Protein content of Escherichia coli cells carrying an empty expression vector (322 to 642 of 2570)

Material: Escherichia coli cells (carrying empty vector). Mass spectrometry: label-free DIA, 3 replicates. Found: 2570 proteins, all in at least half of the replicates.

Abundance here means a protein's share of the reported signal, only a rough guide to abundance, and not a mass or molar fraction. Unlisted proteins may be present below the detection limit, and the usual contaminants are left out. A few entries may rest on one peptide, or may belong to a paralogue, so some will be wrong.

| Rank | Gene | Share (%) |
| --- | --- | --- |
| 322 | trxB | 0.044 |
| 323 | srmB | 0.043 |
| 324 | ffh | 0.043 |
| 325 | ispH | 0.043 |
| 326 | mukB | 0.043 |
| 327 | slyD | 0.043 |
| 328 | rimP | 0.043 |
| 329 | surA | 0.043 |
| 330 | ybiT | 0.043 |
| 331 | trpS | 0.043 |
| 332 | gshB | 0.042 |
| 333 | treC | 0.042 |
| 334 | ispG | 0.042 |
| 335 | rimM | 0.042 |
| 336 | rsmC | 0.042 |
| 337 | fadL | 0.042 |
| 338 | ucpA | 0.042 |
| 339 | mlaA | 0.042 |
| 340 | yfbU | 0.041 |
| 341 | cspG | 0.041 |
| 342 | hemL | 0.041 |
| 343 | yibN | 0.041 |
| 344 | yeiP | 0.041 |
| 345 | der | 0.041 |
| 346 | wzzB | 0.041 |
| 347 | rnb | 0.04 |
| 348 | yfiF | 0.04 |
| 349 | sdaB | 0.04 |
| 350 | argS | 0.04 |
| 351 | mgtA | 0.04 |
| 352 | pgi | 0.04 |
| 353 | lipA | 0.04 |
| 354 | nudK | 0.04 |
| 355 | prfC | 0.04 |
| 356 | sucC | 0.039 |
| 357 | manX | 0.039 |
| 358 | yggT | 0.039 |
| 359 | smpB | 0.039 |
| 360 | kdsA | 0.039 |
| 361 | kbaY | 0.039 |
| 362 | purL | 0.039 |
| 363 | lpxD | 0.039 |
| 364 | fmt | 0.038 |
| 365 | seqA | 0.038 |
| 366 | ybhC | 0.038 |
| 367 | ydgH | 0.038 |
| 368 | rfbB | 0.038 |
| 369 | tsr | 0.038 |
| 370 | polA | 0.038 |
| 371 | clpP | 0.037 |
| 372 | dut | 0.037 |
| 373 | zapG | 0.037 |
| 374 | glnS | 0.037 |
| 375 | rhlB | 0.037 |
| 376 | nuoE | 0.037 |
| 377 | sdhB | 0.037 |
| 378 | cyoA | 0.037 |
| 379 | darP | 0.037 |
| 380 | gmhA | 0.037 |
| 381 | gntK | 0.037 |
| 382 | dacA | 0.037 |
| 383 | hpt | 0.037 |
| 384 | prlC | 0.036 |
| 385 | purR | 0.036 |
| 386 | iscU | 0.036 |
| 387 | apt | 0.036 |
| 388 | narG | 0.036 |
| 389 | manA | 0.036 |
| 390 | dsbA | 0.036 |
| 391 | ihfB | 0.036 |
| 392 | ycaR | 0.036 |
| 393 | luxS | 0.036 |
| 394 | gcvT | 0.035 |
| 395 | fadR | 0.035 |
| 396 | hybC | 0.035 |
| 397 | def | 0.035 |
| 398 | cmk | 0.035 |
| 399 | proV | 0.035 |
| 400 | nuoA | 0.035 |
| 401 | cydB | 0.035 |
| 402 | sucA | 0.035 |
| 403 | parC | 0.034 |
| 404 | gph | 0.034 |
| 405 | murA | 0.034 |
| 406 | rluB | 0.034 |
| 407 | hybF | 0.034 |
| 408 | tsaC | 0.034 |
| 409 | gltA | 0.034 |
| 410 | carB | 0.034 |
| 411 | bamB | 0.034 |
| 412 | narH | 0.034 |
| 413 | rluD | 0.034 |
| 414 | nuoG | 0.034 |
| 415 | mrp | 0.034 |
| 416 | rpmJ | 0.033 |
| 417 | eco | 0.033 |
| 418 | obgE | 0.033 |
| 419 | glf | 0.033 |
| 420 | glnH | 0.033 |
| 421 | mnmG | 0.033 |
| 422 | potD | 0.033 |
| 423 | mpl | 0.033 |
| 424 | fruB | 0.032 |
| 425 | cysK | 0.032 |
| 426 | galF | 0.032 |
| 427 | ybaB | 0.032 |
| 428 | asd | 0.032 |
| 429 | proA | 0.032 |
| 430 | pyrH | 0.032 |
| 431 | truB | 0.032 |
| 432 | speB | 0.032 |
| 433 | sspB | 0.032 |
| 434 | deoA | 0.032 |
| 435 | yjdM | 0.032 |
| 436 | mlaC | 0.032 |
| 437 | fruA | 0.031 |
| 438 | rsmB | 0.031 |
| 439 | mlaD | 0.031 |
| 440 | can | 0.031 |
| 441 | maeA | 0.031 |
| 442 | uup | 0.031 |
| 443 | cheW | 0.031 |
| 444 | tar | 0.031 |
| 445 | yeeN | 0.031 |
| 446 | lon | 0.031 |
| 447 | secA | 0.03 |
| 448 | oppF | 0.03 |
| 449 | sdhA | 0.03 |
| 450 | clpA | 0.03 |
| 451 | dolP | 0.03 |
| 452 | tdh | 0.03 |
| 453 | pgm | 0.03 |
| 454 | ybeZ | 0.03 |
| 455 | oppB | 0.03 |
| 456 | purB | 0.03 |
| 457 | pyrB | 0.03 |
| 458 | zwf | 0.03 |
| 459 | cheY | 0.03 |
| 460 | rfbA | 0.03 |
| 461 | bamC | 0.029 |
| 462 | ldhA | 0.029 |
| 463 | cnoX | 0.029 |
| 464 | purU | 0.029 |
| 465 | yiaF | 0.029 |
| 466 | kbl | 0.029 |
| 467 | fdhE | 0.029 |
| 468 | tolB | 0.029 |
| 469 | metQ | 0.029 |
| 470 | panD | 0.029 |
| 471 | tgt | 0.029 |
| 472 | ttcA | 0.029 |
| 473 | yihI | 0.028 |
| 474 | wbbI | 0.028 |
| 475 | glpQ | 0.028 |
| 476 | yicC | 0.028 |
| 477 | kdgR | 0.028 |
| 478 | trhP | 0.028 |
| 479 | lptD | 0.028 |
| 480 | fre | 0.028 |
| 481 | ybjN | 0.028 |
| 482 | zapB | 0.028 |
| 483 | glpD | 0.028 |
| 484 | pspA | 0.028 |
| 485 | mog | 0.028 |
| 486 | lldR | 0.028 |
| 487 | dcuA | 0.028 |
| 488 | ydjA | 0.027 |
| 489 | rimO | 0.027 |
| 490 | glk | 0.027 |
| 491 | ydgA | 0.027 |
| 492 | yggX | 0.027 |
| 493 | rlmB | 0.027 |
| 494 | glmU | 0.027 |
| 495 | msbA | 0.027 |
| 496 | secG | 0.027 |
| 497 | ppc | 0.027 |
| 498 | usg | 0.027 |
| 499 | hemX | 0.027 |
| 500 | aroG | 0.027 |
| 501 | fldA | 0.027 |
| 502 | yfgD | 0.027 |
| 503 | folP | 0.026 |
| 504 | ftsY | 0.026 |
| 505 | rlmN | 0.026 |
| 506 | nupC | 0.026 |
| 507 | flgH | 0.026 |
| 508 | flgE | 0.026 |
| 509 | tmaR | 0.026 |
| 510 | rsmH | 0.026 |
| 511 | rluC | 0.026 |
| 512 | ompR | 0.025 |
| 513 | gcvP | 0.025 |
| 514 | hemB | 0.025 |
| 515 | potA | 0.025 |
| 516 | frdA | 0.025 |
| 517 | glpA | 0.025 |
| 518 | rnc | 0.025 |
| 519 | rfbD | 0.025 |
| 520 | dusA | 0.025 |
| 521 | ddlB | 0.025 |
| 522 | serC | 0.025 |
| 523 | nuoB | 0.025 |
| 524 | nmpC | 0.025 |
| 525 | exbB | 0.025 |
| 526 | sdaC | 0.025 |
| 527 | mscS | 0.025 |
| 528 | hscA | 0.024 |
| 529 | trmB | 0.024 |
| 530 | ppnN | 0.024 |
| 531 | dcrB | 0.024 |
| 532 | panB | 0.024 |
| 533 | aceA | 0.024 |
| 534 | dapB | 0.024 |
| 535 | bcp | 0.024 |
| 536 | yhgF | 0.024 |
| 537 | mdoH | 0.024 |
| 538 | lptA | 0.024 |
| 539 | fliN | 0.024 |
| 540 | parE | 0.024 |
| 541 | mipA | 0.024 |
| 542 | kdsB | 0.024 |
| 543 | ppiC | 0.024 |
| 544 | gmk | 0.024 |
| 545 | rhlE | 0.024 |
| 546 | uspG | 0.023 |
| 547 | hslV | 0.023 |
| 548 | rlmG | 0.023 |
| 549 | mfd | 0.023 |
| 550 | narP | 0.023 |
| 551 | mtnN | 0.023 |
| 552 | ygiN | 0.023 |
| 553 | lolA | 0.023 |
| 554 | tktB | 0.023 |
| 555 | nfsB | 0.023 |
| 556 | rcsB | 0.023 |
| 557 | nadE | 0.023 |
| 558 | degP | 0.023 |
| 559 | pmbA | 0.022 |
| 560 | yfgM | 0.022 |
| 561 | acrB | 0.022 |
| 562 | glpC | 0.022 |
| 563 | yqjD | 0.022 |
| 564 | rodZ | 0.022 |
| 565 | yeeZ | 0.022 |
| 566 | ubiE | 0.022 |
| 567 | bglA | 0.022 |
| 568 | ydfG | 0.022 |
| 569 | rob | 0.022 |
| 570 | yiaD | 0.022 |
| 571 | dppD | 0.022 |
| 572 | pepA | 0.021 |
| 573 | mreC | 0.021 |
| 574 | pflA | 0.021 |
| 575 | yejK | 0.021 |
| 576 | rnr | 0.021 |
| 577 | rlmI | 0.021 |
| 578 | ygcE | 0.021 |
| 579 | fdoG | 0.021 |
| 580 | ybeD | 0.021 |
| 581 | ribB | 0.021 |
| 582 | gpsA | 0.021 |
| 583 | plaP | 0.021 |
| 584 | kdgK | 0.021 |
| 585 | feoB | 0.021 |
| 586 | rsmA | 0.021 |
| 587 | trmJ | 0.021 |
| 588 | rlmE | 0.021 |
| 589 | rdgC | 0.021 |
| 590 | gpt | 0.021 |
| 591 | ribA | 0.021 |
| 592 | lamB | 0.021 |
| 593 | yafN | 0.021 |
| 594 | uxuA | 0.021 |
| 595 | yihD | 0.02 |
| 596 | gnsB | 0.02 |
| 597 | dhaM | 0.02 |
| 598 | yagU | 0.02 |
| 599 | prc | 0.02 |
| 600 | minE | 0.02 |
| 601 | acuI | 0.02 |
| 602 | wecC | 0.02 |
| 603 | metJ | 0.02 |
| 604 | cysS | 0.02 |
| 605 | rffH | 0.02 |
| 606 | pdxH | 0.02 |
| 607 | purC | 0.02 |
| 608 | ftnA | 0.02 |
| 609 | ydhF | 0.02 |
| 610 | yfdR | 0.02 |
| 611 | zapA | 0.02 |
| 612 | folX | 0.02 |
| 613 | lptE | 0.02 |
| 614 | ybjX | 0.02 |
| 615 | fumA | 0.02 |
| 616 | thrA | 0.02 |
| 617 | rlmL | 0.02 |
| 618 | narL | 0.02 |
| 619 | moaB | 0.02 |
| 620 | yggS | 0.02 |
| 621 | slyA | 0.02 |
| 622 | nuoL | 0.02 |
| 623 | yhjJ | 0.019 |
| 624 | fbp | 0.019 |
| 625 | gcd | 0.019 |
| 626 | yciO | 0.019 |
| 627 | nirB | 0.019 |
| 628 | murE | 0.019 |
| 629 | cmoA | 0.019 |
| 630 | ansB | 0.019 |
| 631 | gor | 0.019 |
| 632 | lptB | 0.019 |
| 633 | ibpB | 0.019 |
| 634 | tatA | 0.019 |
| 635 | frmA | 0.019 |
| 636 | yfeX | 0.019 |
| 637 | pyrF | 0.019 |
| 638 | dxs | 0.019 |
| 639 | yejL | 0.019 |
| 640 | rsmG | 0.019 |
| 641 | corA | 0.019 |
| 642 | manZ | 0.018 |